== Hordeum vulgare Uncharacterized protein (A0A287ILZ1) ==

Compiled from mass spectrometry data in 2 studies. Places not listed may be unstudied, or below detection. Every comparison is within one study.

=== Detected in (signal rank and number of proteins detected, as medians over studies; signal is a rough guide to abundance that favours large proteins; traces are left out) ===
• root — no. 220 of 1900 (1 study)
• root tip — no. 680 of 3900 (1 study)
• shoot — no. 490 of 1800 (1 study)

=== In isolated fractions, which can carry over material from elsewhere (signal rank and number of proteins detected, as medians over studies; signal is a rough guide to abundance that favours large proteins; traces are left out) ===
• root tip, chromosome-depleted fraction — no. 930 of 4200 (1 study)

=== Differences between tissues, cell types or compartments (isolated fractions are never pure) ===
• shoot vs root, untreated, in Hordeum vulgare: 2.2-fold lower (n=3)